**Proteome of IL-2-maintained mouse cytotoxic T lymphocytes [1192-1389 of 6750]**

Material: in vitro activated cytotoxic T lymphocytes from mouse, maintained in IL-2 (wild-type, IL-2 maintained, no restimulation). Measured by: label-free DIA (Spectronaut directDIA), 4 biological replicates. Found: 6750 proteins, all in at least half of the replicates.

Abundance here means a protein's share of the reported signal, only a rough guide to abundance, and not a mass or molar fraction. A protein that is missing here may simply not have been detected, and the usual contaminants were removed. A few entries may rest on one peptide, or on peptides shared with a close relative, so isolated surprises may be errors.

Heatr3: 94 ppm; Dhx29: 94 ppm; Thop1: 94 ppm; Plin3: 94 ppm; U2af1l4: 94 ppm; Psph: 94 ppm; Pdcd10: 93 ppm; Blvra: 93 ppm; Cbx5: 93 ppm; Nup153: 93 ppm; Dynll1: 93 ppm; Cox6b1: 93 ppm; Lag3: 93 ppm; Riox2: 92 ppm; Prpf40a: 92 ppm; Spr: 92 ppm; Cpne1: 92 ppm; Stt3b: 92 ppm; Arhgap30: 92 ppm; Ddx27: 92 ppm.
Ddx56: 92 ppm; Man2a1: 91 ppm; Sart3: 91 ppm; Pum3: 91 ppm; Rad21: 91 ppm; Rab8a: 91 ppm; Anxa4: 91 ppm; Lss: 91 ppm; Gapvd1: 91 ppm; Ifitm2: 91 ppm; Nes: 90 ppm; Cd47: 90 ppm; Suclg1: 90 ppm; Pck2: 90 ppm; Adprh: 90 ppm; Acads: 90 ppm; Rfc4: 90 ppm; Gnas: 90 ppm; Aip: 90 ppm; Mov10: 90 ppm.
Hm13: 90 ppm; Psmb6: 89 ppm; Stoml2: 89 ppm; Cast: 89 ppm; Tsc22d4: 89 ppm; Oxct1: 89 ppm; Pdcd5: 89 ppm; Lsm4: 89 ppm; Vps4b: 89 ppm; Naa50: 88 ppm; Ccar1: 88 ppm; Lgals3bp: 88 ppm; Rnps1: 88 ppm; Rad50: 88 ppm; Ipo4: 88 ppm; Qdpr: 88 ppm; Hspa4l: 88 ppm; Elp1: 88 ppm; Panx1: 88 ppm; Akna: 87 ppm.
Bcap31: 87 ppm; Pstpip1: 87 ppm; Ncbp1: 87 ppm; Mcmbp: 87 ppm; Cstf2: 87 ppm; Nup107: 87 ppm; Ctbp1: 87 ppm; Rab10: 87 ppm; Ddx47: 87 ppm; Dlst: 87 ppm; Skp1: 86 ppm; Gpx1: 86 ppm; Uchl3: 86 ppm; Ubqln1: 86 ppm; Cab39: 86 ppm; Rtn4: 86 ppm; Rnf25: 86 ppm; Eif3k: 86 ppm; Mad2l1: 86 ppm; Dgkz: 85 ppm.
Fat1: 85 ppm; Ctnnbl1: 85 ppm; Bax: 85 ppm; Wdr36: 85 ppm; Agps: 85 ppm; H2-Q7: 85 ppm; Dnajc13: 85 ppm; Ak3: 85 ppm; Cluh: 85 ppm; Glg1: 85 ppm; Ints11: 85 ppm; Cd2: 85 ppm; Unc119b: 84 ppm; Snx1: 84 ppm; Exosc10: 84 ppm; Tbcd: 84 ppm; Nckap1l: 84 ppm; Tax1bp1: 84 ppm; Nomo1: 84 ppm; Sec61b: 84 ppm.
Psmb7: 84 ppm; Rfc3: 84 ppm; Lrrc40: 84 ppm; Hectd1: 83 ppm; Atl3: 83 ppm; Abracl: 83 ppm; Chordc1: 83 ppm; Grpel1: 83 ppm; G3bp2: 83 ppm; Rsu1: 83 ppm; Parp9: 83 ppm; Stxbp2: 83 ppm; Rap1gds1: 83 ppm; Map1s: 83 ppm; Apeh: 83 ppm; Rrp1b: 83 ppm; Nvl: 82 ppm; Calu: 82 ppm; Timm13: 82 ppm; Prkacb: 82 ppm.
Snx5: 82 ppm; Gnl3: 82 ppm; Pycard: 82 ppm; Septin6: 81 ppm; Trip12: 81 ppm; Nxf1: 81 ppm; Rdh11: 81 ppm; Cyc1: 81 ppm; Wdr3: 81 ppm; Tbca: 81 ppm; Cpne3: 81 ppm; Sfxn1: 81 ppm; Mlec: 81 ppm; Actl6a: 80 ppm; Rab27a: 80 ppm; Arrb2: 80 ppm; Eps15l1: 80 ppm; Fkbp2: 80 ppm; Pcf11: 80 ppm; Ftl1: 80 ppm.
Hells: 80 ppm; Srpra: 80 ppm; Hnrnpll: 80 ppm; Sec13: 79 ppm; Cops2: 79 ppm; Zpr1: 79 ppm; Hsd17b4: 79 ppm; Tmed5: 79 ppm; Thumpd1: 79 ppm; Ist1: 79 ppm; Lyar: 79 ppm; Rap1b: 78 ppm; Cul4b: 78 ppm; Sucla2: 78 ppm; Cept1: 78 ppm; Usp4: 78 ppm; Cul1: 78 ppm; Naa25: 78 ppm; Irf4: 78 ppm; Cmtr1: 78 ppm.
Hspbp1: 78 ppm; Pdap1: 77 ppm; Cpsf3: 77 ppm; Stk26: 77 ppm; Brd4: 77 ppm; Lsm2: 77 ppm; Coa7: 77 ppm; Syne3: 77 ppm; Myo1f: 77 ppm; Sart1: 77 ppm; Gfm1: 76 ppm; Fam98b: 76 ppm; Rcsd1: 76 ppm; Ago2: 76 ppm; Git2: 76 ppm; Nemf: 76 ppm; Unc13d: 76 ppm; Aurkb: 75 ppm; Aldh2: 75 ppm; Trpv2: 75 ppm.
Rpa2: 75 ppm; Frg1: 75 ppm; Anxa1: 75 ppm; Iars2: 75 ppm; Atxn10: 75 ppm; Hat1: 75 ppm; Cd8b: 75 ppm; Ctnna1: 75 ppm; Ap2a2: 75 ppm; Csnk2b: 75 ppm; Srprb: 75 ppm; Tpx2: 75 ppm; Plrg1: 74 ppm; Xpot: 74 ppm; Pik3cd: 74 ppm; Cc2d1b: 74 ppm; Cpsf2: 74 ppm; Rab1b: 74 ppm.